Title: Candida albicans NCE102, Non-classical export protein 102

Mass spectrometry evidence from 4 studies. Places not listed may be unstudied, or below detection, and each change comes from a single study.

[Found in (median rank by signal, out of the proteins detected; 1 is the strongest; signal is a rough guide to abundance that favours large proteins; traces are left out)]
- cultured cells — #1100 of 3600 (3 studies, 1100 to 1600)
- bone marrow-derived macrophages (Mus musculus with Candida albicans) — #1800 of 9300 (1 study)

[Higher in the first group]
- gid5 deletion vs wild type [Candida albicans cells]: 1.5× (n=3)

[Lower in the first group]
- 15 min copper stress vs before copper, wild type [Candida albicans cells]: 1.8× (n=3)